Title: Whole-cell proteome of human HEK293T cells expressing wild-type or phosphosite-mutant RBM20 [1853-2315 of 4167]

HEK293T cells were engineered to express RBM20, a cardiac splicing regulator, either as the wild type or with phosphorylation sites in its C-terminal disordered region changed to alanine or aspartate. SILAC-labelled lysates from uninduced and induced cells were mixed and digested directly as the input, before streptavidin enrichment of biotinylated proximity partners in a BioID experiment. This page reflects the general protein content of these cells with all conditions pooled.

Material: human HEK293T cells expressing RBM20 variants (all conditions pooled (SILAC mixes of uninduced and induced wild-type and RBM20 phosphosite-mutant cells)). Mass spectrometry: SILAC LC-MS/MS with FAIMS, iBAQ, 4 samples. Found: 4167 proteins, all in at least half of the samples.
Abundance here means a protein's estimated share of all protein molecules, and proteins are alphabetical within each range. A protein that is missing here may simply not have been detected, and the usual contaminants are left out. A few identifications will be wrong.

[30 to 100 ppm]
• ADD1 Alpha-adducin
• AHCYL1/AHCYL2 S-adenosylhomocysteine hydrolase-like protein 1
• AKT1S1 Proline-rich AKT1 substrate 1
• ALG5 Dolichyl-phosphate beta-glucosyltransferase
• ANXA4 Annexin A4
• AP1S2 AP-1 complex subunit sigma-2
• AP2A1 AP-2 complex subunit alpha-1
• AP3S1 AP-3 complex subunit sigma-1
• ARIH1 E3 ubiquitin-protein ligase ARIH1
• ARMC1 Armadillo repeat-containing protein 1
• ARPC1A Actin related protein 2/3 complex subunit 1A
• ATP6V1H V-type proton ATPase subunit H
• BCKDHB 2-oxoisovalerate dehydrogenase subunit beta, mitochondrial
• CA8 Carbonic anhydrase-related protein
• CALD1 Caldesmon 1
• CAMK1 Calcium/calmodulin-dependent protein kinase type 1
• CAPN1 Calpain-1 catalytic subunit
• CASK Peripheral plasma membrane protein CASK
• CBS Cystathionine beta-synthase
• CCDC43 Coiled-coil domain-containing protein 43
• CD44 CD44 antigen
• CDK5RAP3 CDK5 regulatory subunit-associated protein 3
• CEP44 Centrosomal protein of 44 kDa
• CHAC2 Glutathione-specific gamma-glutamylcyclotransferase 2
• CHERP Calcium homeostasis endoplasmic reticulum protein
• CHMP1A Charged multivesicular body protein 1a
• CHMP2A Charged multivesicular body protein 2a
• CIAO1 Probable cytosolic iron-sulfur protein assembly protein CIAO1
• CLPTM1 Putative lipid scramblase CLPTM1
• CLTB Clathrin light chain B
• CNOT9 CCR4-NOT transcription complex subunit 9
• COA7 Cytochrome c oxidase assembly factor 7
• COASY Bifunctional coenzyme A synthase
• COMMD4 COMM domain-containing protein 4
• COMMD8 COMM domain-containing protein 8
• COPG1 Coatomer subunit gamma-1
• CORO1B Coronin-1B
• CPSF7 Cleavage and polyadenylation specificity factor subunit 7
• CREB1 Cyclic AMP-responsive element-binding protein 1
• CRTAP Cartilage-associated protein
• CTH Cystathionine gamma-lyase
• DBT Lipoamide acyltransferase component of branched-chain alpha-keto acid dehydrogenase complex, mitochondrial
• DCPS m7GpppX diphosphatase
• DDX20 Probable ATP-dependent RNA helicase DDX20
• DDX56 Probable ATP-dependent RNA helicase DDX56
• DNAJC3 DnaJ homolog subfamily C member 3
• DNTTIP2 Deoxynucleotidyltransferase terminal-interacting protein 2
• DPP3 Dipeptidyl peptidase 3
• ECPAS Proteasome adapter and scaffold protein ECM29
• EMC1 ER membrane protein complex subunit 1
• EPN1 Epsin-1
• EPS15 Epidermal growth factor receptor substrate 15
• ERI3 ERI1 exoribonuclease 3
• FAIM Fas apoptotic inhibitory molecule 1
• FERMT2 Fermitin family homolog 2
• FIP1L1 Pre-mRNA 3'-end-processing factor FIP1
• FKBP10 Peptidyl-prolyl cis-trans isomerase FKBP10
• FMR1 Fragile X messenger ribonucleoprotein 1
• FOXC1/FOXC2 Forkhead box protein C1
• GATC Glutamyl-tRNA(Gln) amidotransferase subunit C, mitochondrial
• GCA Grancalcin
• GFM1 Elongation factor G, mitochondrial
• GGPS1 Geranylgeranyl pyrophosphate synthase
• GLA Alpha-galactosidase A
• GMPPB Mannose-1-phosphate guanylyltransferase catalytic subunit beta
• GNAI2 Guanine nucleotide-binding protein G(i) subunit alpha-2
• GNL1 Guanine nucleotide-binding protein-like 1
• GORASP2 Golgi reassembly-stacking protein 2
• GSK3A Glycogen synthase kinase-3 alpha
• GTF2B Transcription initiation factor IIB
• GTF2F1 General transcription factor IIF subunit 1
• GYS1 Glycogen [starch] synthase, muscle
• HAX1 HCLS1-associated protein X-1
• HBS1L HBS1-like protein
• HDHD2 Haloacid dehalogenase-like hydrolase domain-containing protein 2
• HEATR1 HEAT repeat-containing protein 1
• HMBS Porphobilinogen deaminase
• HSPA14 Heat shock 70 kDa protein 14
• IDE Insulin-degrading enzyme
• IDH3G Isocitrate dehydrogenase [NAD] subunit gamma, mitochondrial
• IFT27 Intraflagellar transport protein 27 homolog
• IKBIP Inhibitor of nuclear factor kappa-B kinase-interacting protein
• IMP3 U3 small nucleolar ribonucleoprotein protein IMP3
• IRGQ Immunity-related GTPase family Q protein
• ISOC2 Isochorismatase domain-containing protein 2
• ISY1 Pre-mRNA-splicing factor ISY1 homolog
• JMJD6 Bifunctional arginine demethylase and lysyl-hydroxylase JMJD6
• KDM1A Lysine-specific histone demethylase 1A
• KHDRBS3 KH domain-containing, RNA-binding, signal transduction-associated protein 3
• KIF11 Kinesin-like protein KIF11
• KPNA4 Importin subunit alpha-3
• KRI1 Protein KRI1 homolog
• KTN1 Kinectin
• KYAT3 Kynurenine--oxoglutarate transaminase 3
• LACTB2 Endoribonuclease LACTB2
• LANCL1 Glutathione S-transferase LANCL1
• LIG3 DNA ligase 3
• LLGL1 Lethal(2) giant larvae protein homolog 1
• LSM14A Protein LSM14 homolog A
• LZIC Protein LZIC
• MAP1S Microtubule-associated protein 1S
• MCFD2 Multiple coagulation factor deficiency protein 2
• MFF Mitochondrial fission factor
• MKI67 Proliferation marker protein Ki-67
• MPC2 Mitochondrial pyruvate carrier 2
• MPHOSPH10 U3 small nucleolar ribonucleoprotein protein MPP10
• MRPL14 Large ribosomal subunit protein uL14m
• MRPL18 Large ribosomal subunit protein uL18m
• MRPL41 Large ribosomal subunit protein mL41
• MRPL45 Large ribosomal subunit protein mL45
• MRPL47 Large ribosomal subunit protein uL29m
• MRPL53 Large ribosomal subunit protein mL53
• MRPS22 Small ribosomal subunit protein mS22
• MRPS6 Small ribosomal subunit protein bS6m
• MTA2 Metastasis-associated protein MTA2
• NAT10 RNA cytidine acetyltransferase
• NCAPD2 Condensin complex subunit 1
• NCLN BOS complex subunit NCLN
• NDRG3 Protein NDRG3
• NDUFA7 NADH dehydrogenase [ubiquinone] 1 alpha subcomplex subunit 7
• NDUFV1 NADH dehydrogenase [ubiquinone] flavoprotein 1, mitochondrial
• NHLRC2 NHL repeat-containing protein 2
• NOC4L Nucleolar complex protein 4 homolog
• NOL10 Nucleolar protein 10
• NOLC1 Nucleolar and coiled-body phosphoprotein 1
• NOP14 Nucleolar protein 14
• NRDC Nardilysin
• NT5DC1 5'-nucleotidase domain-containing protein 1
• NUBP1 Cytosolic Fe-S cluster assembly factor NUBP1
• NUP107 Nuclear pore complex protein Nup107
• NUP153 Nuclear pore complex protein Nup153
• NUP35 Nucleoporin NUP35
• OGFOD1 Prolyl 3-hydroxylase OGFOD1
• ORC4 Origin recognition complex subunit 4
• OSBP Oxysterol-binding protein 1
• OXSR1 Serine/threonine-protein kinase OSR1
• PAPSS1 Bifunctional 3'-phosphoadenosine 5'-phosphosulfate synthase 1
• PCBD2 Pterin-4-alpha-carbinolamine dehydratase 2
• PDHX Pyruvate dehydrogenase protein X component, mitochondrial
• PDXP Chronophin
• PIGS GPI-anchor transamidase component PIGS
• PMPCB Mitochondrial-processing peptidase subunit beta
• POLE3 DNA polymerase epsilon subunit 3
• PPA2 Inorganic pyrophosphatase 2, mitochondrial
• PPAN Suppressor of SWI4 1 homolog
• PPM1F Protein phosphatase 1F
• PPP1R2/PPP1R2B Protein phosphatase inhibitor 2
• PPP1R8 Nuclear inhibitor of protein phosphatase 1
• PPP6C Serine/threonine-protein phosphatase 6 catalytic subunit
• PREP Prolyl endopeptidase
• PRKAB1 5'-AMP-activated protein kinase subunit beta-1
• PRKAG1 5'-AMP-activated protein kinase subunit gamma-1
• PRPF40A Pre-mRNA-processing factor 40 homolog A
• PSMG4 Proteasome assembly chaperone 4
• PTBP3 Polypyrimidine tract-binding protein 3
• PTPN1 Tyrosine-protein phosphatase non-receptor type 1
• PUM1 Pumilio homolog 1
• PUS7 Pseudouridylate synthase 7 homolog
• PWP2 Periodic tryptophan protein 2 homolog
• PYCR3 Pyrroline-5-carboxylate reductase 3
• QNG1 Queuosine 5'-phosphate N-glycosylase/hydrolase
• QTRT2 Queuine tRNA-ribosyltransferase accessory subunit 2
• RAB18 Ras-related protein Rab-18
• RAB9A Ras-related protein Rab-9A
• RAD50 DNA repair protein RAD50
• RANBP2 E3 SUMO-protein ligase RanBP2
• RBM42 RNA-binding protein 42
• RBMS1 RNA-binding motif, single-stranded-interacting protein 1
• REXO2 Oligoribonuclease, mitochondrial
• RHOT2 Mitochondrial Rho GTPase 2
• RNASEH2B Ribonuclease H2 subunit B
• RNASET2 Ribonuclease T2
• RNF114 E3 ubiquitin-protein ligase RNF114
• RPF1 Ribosome production factor 1
• RPRD1A Regulation of nuclear pre-mRNA domain-containing protein 1A
• RPS6KA3 Ribosomal protein S6 kinase alpha-3
• RRP1 Ribosomal RNA processing protein 1 homolog A
• RRP12 RRP12-like protein
• RTL8A/RTL8C/RTL8B Retrotransposon Gag-like protein 8A
• RWDD4 RWD domain-containing protein 4
• SCAF4 SR-related and CTD-associated factor 4
• SCCPDH Saccharopine dehydrogenase-like oxidoreductase
• SEH1L Nucleoporin SEH1
• SEPTIN9 Septin-9
• SH3GLB1 Endophilin-B1
• SLC16A1 Monocarboxylate transporter 1
• SLC2A1 Solute carrier family 2, facilitated glucose transporter member 1
• SLC38A2 Sodium-coupled neutral amino acid symporter 2
• SLC39A14 Metal cation symporter ZIP14
• SLC7A1 High affinity cationic amino acid transporter 1
• SMARCB1 SWI/SNF-related matrix-associated actin-dependent regulator of chromatin subfamily B member 1
• SMCHD1 Structural maintenance of chromosomes flexible hinge domain-containing protein 1
• SMN1 Survival motor neuron protein
• SNF8 Vacuolar-sorting protein SNF8
• SNX5 Sorting nexin-5
• SNX6 Sorting nexin-6
• SON Protein SON
• SORD Sorbitol dehydrogenase
• SPART Spartin
• SPR Sepiapterin reductase
• SQSTM1 Sequestosome-1
• SREK1 Splicing regulatory glutamic acid and lysine rich protein 1
• SRPRA Signal recognition particle receptor subunit alpha
• STAT3 Signal transducer and activator of transcription 3
• STX16 Syntaxin-16
• SUPT6H Transcription elongation factor SPT6
• SYNJ2BP Synaptojanin-2-binding protein
• TBC1D15 TBC1 domain family member 15
• THUMPD1 THUMP domain-containing protein 1
• TIMM9 Mitochondrial import inner membrane translocase subunit Tim9
• TLE3 Transducin-like enhancer protein 3
• TMED2 Transmembrane emp24 domain-containing protein 2
• TNPO2 Transportin-2
• TRMT6 tRNA (adenine(58)-N(1))-methyltransferase non-catalytic subunit TRM6
• TSR2 Pre-rRNA-processing protein TSR2 homolog
• TTC4 Tetratricopeptide repeat protein 4
• TUBB3 Tubulin beta-3 chain
• UBA6 Ubiquitin-like modifier-activating enzyme 6
• UFD1 Ubiquitin recognition factor in ER-associated degradation protein 1
• UFL1 E3 UFM1-protein ligase 1
• USO1 General vesicular transport factor p115
• USP39 Ubiquitin carboxyl-terminal hydrolase 39
• USP9X Ubiquitin carboxyl-terminal hydrolase 9X
• UTP14A U3 small nucleolar RNA-associated protein 14 homolog A
• VAMP7 Vesicle-associated membrane protein 7
• WBP11 WW domain-binding protein 11
• WDR5 WD repeat-containing protein 5
• WTAP Pre-mRNA-splicing regulator WTAP
• XPNPEP1 Xaa-Pro aminopeptidase 1
• XRCC1 DNA repair protein XRCC1
• YRDC Threonylcarbamoyl-AMP synthase
• YY1 Transcriptional repressor protein YY1
• ZNF326 DBIRD complex subunit ZNF326
• ZPR1 Zinc finger protein ZPR1

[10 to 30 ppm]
• ACO1 Cytoplasmic aconitate hydratase
• ACOT8 Acyl-coenzyme A thioesterase 8
• ACOX1 Peroxisomal acyl-coenzyme A oxidase 1
• ACSL3 Fatty acid CoA ligase Acsl3
• ACYP1 Acylphosphatase-1
• ADPRS ADP-ribosylhydrolase ARH3
• AGFG1 Arf-GAP domain and FG repeat-containing protein 1
• ALDH6A1 Methylmalonate-semialdehyde/malonate-semialdehyde dehydrogenase [acylating], mitochondrial
• AP2M1 AP-2 complex subunit mu
• ARGLU1 Arginine and glutamate-rich protein 1
• ARMCX3 Armadillo repeat-containing X-linked protein 3
• ARPP19 cAMP-regulated phosphoprotein 19
• ATG4B Cysteine protease ATG4B
• ATL2 Atlastin-2
• ATP6AP1 V-type proton ATPase subunit S1
• ATP6AP2 Renin receptor
• ATP6V0A1 V-type proton ATPase 116 kDa subunit a 1
• AURKB Aurora kinase B
• BMS1 Ribosome biogenesis protein BMS1 homolog
• C1orf122 Uncharacterized protein C1orf122
• CAMK2D Calcium/calmodulin-dependent protein kinase type II subunit delta
• CAPN2 Calpain-2 catalytic subunit
• CARS1 Cysteine--tRNA ligase, cytoplasmic
• CCDC6 Coiled-coil domain-containing protein 6
• CDC16 Cell division cycle protein 16 homolog
• CDC73 Parafibromin
• CDK5 Cyclin-dependent kinase 5
• CDK9 Cyclin-dependent kinase 9
• CDS2 Phosphatidate cytidylyltransferase 2
• CHID1 Chitinase domain-containing protein 1
• CIAO2B Cytosolic iron-sulfur assembly component 2B
• CKAP2 Cytoskeleton-associated protein 2
• CLPX ATP-dependent clpX-like chaperone, mitochondrial
• CLUH Clustered mitochondria protein homolog
• COA3 Cytochrome c oxidase assembly factor 3 homolog, mitochondrial
• COA4 Cytochrome c oxidase assembly factor 4 homolog, mitochondrial
• COPG2 Coatomer subunit gamma-2
• CORO7 Coronin-7
• COX17 Cytochrome c oxidase copper chaperone
• COX7A2L Cytochrome c oxidase subunit 7A2-like, mitochondrial
• CPSF3 Cleavage and polyadenylation specificity factor subunit 3
• CRYZ Quinone oxidoreductase
• CTBP1 C-terminal-binding protein 1
• CTCF Transcriptional repressor CTCF
• CTNND1 Catenin delta-1
• CTSC Dipeptidyl peptidase 1
• CUL4B Cullin-4B
• DCUN1D5 DCN1-like protein 5
• DDI2 Protein DDI1 homolog 2
• DDX54 ATP-dependent RNA helicase DDX54
• DERA Deoxyribose-phosphate aldolase
• DHCR7 7-dehydrocholesterol reductase
• DHX16 Pre-mRNA-splicing factor ATP-dependent RNA helicase DHX16
• DNAJC19 Mitochondrial import inner membrane translocase subunit TIM14
• DNASE2 Deoxyribonuclease-2-alpha
• DPCD Protein DPCD
• DPH2 2-(3-amino-3-carboxypropyl)histidine synthase subunit 2
• DTD1 D-aminoacyl-tRNA deacylase 1
• EIF2B5 Translation initiation factor eIF2B subunit epsilon
• EIF4G3 Eukaryotic translation initiation factor 4 gamma 3
• ELP1 Elongator complex protein 1
• EML4 Echinoderm microtubule-associated protein-like 4
• EPPK1 Epiplakin
• EPS15L1 Epidermal growth factor receptor substrate 15-like 1
• ERVK3-1 Endogenous retrovirus group K3 member 1
• ETFDH Electron transfer flavoprotein-ubiquinone oxidoreductase, mitochondrial
• EXOSC3 Exosome complex component RRP40
• EXOSC8 Exosome complex component RRP43
• EXOSC9 Exosome complex component RRP45
• FAF1 FAS-associated factor 1
• FAH Fumarylacetoacetase
• FAM98A Protein FAM98A
• FDX1 Adrenodoxin, mitochondrial
• FTL Ferritin light chain
• FXR1 RNA-binding protein FXR1
• GALNT2 Polypeptide N-acetylgalactosaminyltransferase 2
• GATAD2B Transcriptional repressor p66-beta
• GCDH Glutaryl-CoA dehydrogenase, mitochondrial
• GEMIN5 Gem-associated protein 5
• GHITM Growth hormone-inducible transmembrane protein
• GIPC1 PDZ domain-containing protein GIPC1
• GLMN Glomulin
• GLUL Glutamine synthetase
• GLYR1 Cytokine-like nuclear factor N-PAC
• GOLPH3 Golgi phosphoprotein 3
• GOSR1 Golgi SNAP receptor complex member 1
• GOSR2 Golgi SNAP receptor complex member 2
• GPAA1 GPI-anchor transamidase component GPAA1
• GPKOW G-patch domain and KOW motifs-containing protein
• GTF3C4 General transcription factor 3C polypeptide 4
• GYG1 Glycogenin-1
• HCCS Holocytochrome c-type synthase
• HCFC1 Host cell factor 1
• HGH1 Protein HGH1 homolog
• HIKESHI Protein Hikeshi
• HMG20A High mobility group protein 20A
• HOOK3 Protein Hook homolog 3
• HTATSF1 17S U2 SnRNP complex component HTATSF1
• IGBP1 Immunoglobulin-binding protein 1
• INTS14 Integrator complex subunit 14
• IRS4 Insulin receptor substrate 4
• JUN Transcription factor Jun
• JUP Junction plakoglobin
• KIF2A Kinesin-like protein KIF2A
• LIMA1 LIM domain and actin-binding protein 1
• LRPAP1 Alpha-2-macroglobulin receptor-associated protein
• LRRC57 Leucine-rich repeat-containing protein 57
• LTV1 Protein LTV1 homolog
• LUC7L Putative RNA-binding protein Luc7-like 1
• LYPLAL1 Lysophospholipase-like protein 1
• MAIP1 m-AAA protease-interacting protein 1, mitochondrial
• MAPK14 Mitogen-activated protein kinase 14
• MAPRE3 Microtubule-associated protein RP/EB family member 3
• MFAP1 Microfibrillar-associated protein 1
• MOB1A/MOB1B MOB kinase activator 1A
• MOCS2 Molybdopterin synthase sulfur carrier subunit
• MRPL10 Large ribosomal subunit protein uL10m
• MRPL21 Large ribosomal subunit protein bL21m
• MRPL28 Large ribosomal subunit protein bL28m
• MRPL37 Large ribosomal subunit protein mL37
• MRPL40 Large ribosomal subunit protein mL40
• MRPL54 Large ribosomal subunit protein mL54
• MRPL9 Large ribosomal subunit protein bL9m
• MRPS18A Large ribosomal subunit protein mL66
• MRPS28 Small ribosomal subunit protein bS1m
• MYO6 Unconventional myosin-VI
• NCBP2 Nuclear cap-binding protein subunit 2
• NCDN Neurochondrin
• NDUFB3 NADH dehydrogenase [ubiquinone] 1 beta subcomplex subunit 3
• NDUFB7 NADH dehydrogenase [ubiquinone] 1 beta subcomplex subunit 7
• NDUFS7 NADH dehydrogenase [ubiquinone] iron-sulfur protein 7, mitochondrial
• NELFB Negative elongation factor B
• NELFCD Negative elongation factor C/D
• NHEJ1 Non-homologous end-joining factor 1
• NOB1 RNA-binding protein NOB1
• NOC3L Nucleolar complex protein 3 homolog
• NOL7 U3 small nucleolar RNA-associated protein NOL7
• NPC2 NPC intracellular cholesterol transporter 2
• NPTN Neuroplastin
• NUP205 Nuclear pore complex protein Nup205
• NUP85 Nuclear pore complex protein Nup85
• NUP88 Nuclear pore complex protein Nup88
• NXN Nucleoredoxin
• OGDH 2-oxoglutarate dehydrogenase complex component E1
• OSGEP tRNA N6-adenosine threonylcarbamoyltransferase
• P3H1 Prolyl 3-hydroxylase 1
• PCK2 Phosphoenolpyruvate carboxykinase [GTP], mitochondrial
• PCYOX1 Prenylcysteine oxidase 1
• PDCD10 Programmed cell death protein 10
• PDCD11 Protein RRP5 homolog
• PDXDC1 Pyridoxal-dependent decarboxylase domain-containing protein 1
• PHAX Phosphorylated adapter RNA export protein
• PIH1D1 PIH1 domain-containing protein 1
• PKN2 Serine/threonine-protein kinase N2
• PLOD1 Procollagen-lysine,2-oxoglutarate 5-dioxygenase 1
• PLRG1 Pleiotropic regulator 1
• PMM2 Phosphomannomutase 2
• POLD1 DNA polymerase delta catalytic subunit
• POLR2B DNA-directed RNA polymerase II subunit RPB2
• POLR2J/POLR2J3/POLR2J2 DNA-directed RNA polymerase II subunit RPB11-a
• POP4 Ribonuclease P protein subunit p29
• POR NADPH--cytochrome P450 reductase
• PPCS Phosphopantothenate--cysteine ligase
• PRCP Lysosomal Pro-X carboxypeptidase
• PREB Guanine nucleotide-exchange factor SEC12
• PRIM2 DNA primase large subunit
• PRPF6 Pre-mRNA-processing factor 6
• PRPSAP1 Phosphoribosyl pyrophosphate synthase-associated protein 1
• PRXL2A Peroxiredoxin-like 2A
• PSPH Phosphoserine phosphatase
• PUDP Pseudouridine-5'-phosphatase
• RAB13 Ras-related protein Rab-13
• RAD21 Double-strand-break repair protein rad21 homolog
• RAP2C Ras-related protein Rap-2c
• RBFOX1 RNA binding protein fox-1 homolog
• RBM15 RNA-binding protein 15
• RBM17 Splicing factor 45
• RBM38/RBM24 RNA-binding protein 38
• RPIA Ribose-5-phosphate isomerase
• RRP9 U3 small nucleolar RNA-interacting protein 2
• SACM1L Phosphatidylinositol-3-phosphatase SAC1
• SAMD4B Protein Smaug homolog 2
• SAP30BP SAP30-binding protein
• SDF2 Stromal cell-derived factor 2
• SDF4 45 kDa calcium-binding protein
• SEC61A1 Protein transport protein Sec61 subunit alpha isoform 1
• SETD7 Histone-lysine N-methyltransferase SETD7
• SGPL1 Sphingosine-1-phosphate lyase 1
• SH3BGRL3 SH3 domain-binding glutamic acid-rich-like protein 3
• SHOC2 Leucine-rich repeat protein SHOC-2
• SKP2 S-phase kinase-associated protein 2
• SMAD3 Mothers against decapentaplegic homolog 3
• SMARCE1 SWI/SNF-related matrix-associated actin-dependent regulator of chromatin subfamily E member 1
• SOAT1 Sterol O-acyltransferase 1
• SPAG9 C-Jun-amino-terminal kinase-interacting protein 4
• SSU72 RNA polymerase II subunit A C-terminal domain phosphatase SSU72
• STAMBP STAM-binding protein
• STRN Striatin
• STXBP2 Syntaxin-binding protein 2
• SUCLG2 Succinate--CoA ligase [GDP-forming] subunit beta, mitochondrial
• TBPL1 TATA box-binding protein-like 1
• TEX264 Testis-expressed protein 264
• TFIP11 Tuftelin-interacting protein 11
• THEM6 Protein THEM6
• THOC2 THO complex subunit 2
• TIA1 Cytotoxic granule associated RNA binding protein TIA1
• TIMM23/TIMM23B Mitochondrial import inner membrane translocase subunit Tim23
• TK1 Thymidine kinase, cytosolic
• TMED4 Transmembrane emp24 domain-containing protein 4
• TMEM33 Transmembrane protein 33
• TNFRSF10B Tumor necrosis factor receptor superfamily member 10B
• TOLLIP Toll-interacting protein
• TOR1A Torsin-1A
• TP53RK EKC/KEOPS complex subunit TP53RK
• TPD52L1 Tumor protein D53
• TPX2 Targeting protein for Xklp2
• TRAPPC5 Trafficking protein particle complex subunit 5
• TRMT11 tRNA (guanine(10)-N(2))-methyltransferase TRMT11
• TUBGCP2 Gamma-tubulin complex component 2
• TXLNG Gamma-taxilin
• TXNL4B Thioredoxin-like protein 4B
• UGP2 UTP--glucose-1-phosphate uridylyltransferase
• UTP18 U3 small nucleolar RNA-associated protein 18 homolog
• VKORC1L1 Vitamin K epoxide reductase complex subunit 1-like protein 1
• VMP1 Vacuole membrane protein 1
• WASF2 Actin-binding protein WASF2
• WDR3 WD repeat-containing protein 3
• WDR74 WD repeat-containing protein 74
• ZFR Zinc finger RNA-binding protein